## VIT_02s0025g02140 (Luminal-binding protein 5), Vitis vinifera

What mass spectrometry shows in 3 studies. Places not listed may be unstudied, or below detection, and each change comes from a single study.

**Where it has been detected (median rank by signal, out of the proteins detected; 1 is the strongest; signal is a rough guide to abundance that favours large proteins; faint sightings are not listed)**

leaf petiole (Vitis vinifera with Grapevine red blotch virus) — #100 of 4000 (1 study)
leaf petiole — #120 of 3900 (1 study)
young leaf (Vitis vinifera with Grapevine red blotch virus) — #160 of 2400 (1 study)
young leaf — #170 of 2400 (1 study)
leaf (Vitis vinifera with Grapevine red blotch virus) — #230 of 3000 (1 study)
leaf — #240 of 2900 (1 study)
berry skin (Vitis vinifera with Vitis berlandieri with Vitis riparia) — #140 of 1000 (1 study)
berry skin — #160 of 1000 (1 study)
berry skin (Vitis vinifera with Vitis labrusca) — #160 of 820 (1 study)
berry mesocarp — #390 of 1400 (1 study)

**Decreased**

berry mesocarp of Niagara Rosada grapevine | post-veraison vs pre-veraison | 1.5x (n=3)